# Ovis aries Basigin (JEQ12_016723) [A0A6P3EDY8]

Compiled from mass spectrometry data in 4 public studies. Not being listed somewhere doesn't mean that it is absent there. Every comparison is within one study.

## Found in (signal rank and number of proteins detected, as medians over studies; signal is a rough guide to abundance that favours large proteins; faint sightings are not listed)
- liver — no. 740 of 4800 (1 study)
- sperm — no. 340 of 580 (1 study)
- lymphatic muscle cells — no. 490 of 770 (1 study)

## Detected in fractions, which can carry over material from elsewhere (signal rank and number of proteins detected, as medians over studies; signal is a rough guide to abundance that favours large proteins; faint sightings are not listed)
- amniotic epithelial cells, culture medium — no. 480 of 2400 (1 study)